## SAUSA300_0422 – Uncharacterized protein, Staphylococcus aureus

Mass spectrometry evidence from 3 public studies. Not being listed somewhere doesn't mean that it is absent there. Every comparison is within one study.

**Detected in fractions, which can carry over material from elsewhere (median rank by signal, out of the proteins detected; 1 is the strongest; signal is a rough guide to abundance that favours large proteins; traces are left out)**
- cultured cells, culture medium — rank 160 of 1400 (1 study)

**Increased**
- cefazolin (16 µg/mL) vs untreated — Staphylococcus aureus USA300 JE2 cultures in BHI broth — 4.6× (n=3)

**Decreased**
- 16 h vs 3 h of growth — cells of Staphylococcus aureus USA300 LAC grown in TSB — 1.9× (n=4)
- growth in milk vs growth on BHI — Staphylococcus aureus JE2 (MRSA) cultures grown on agar — quantified only in BHI (n=5)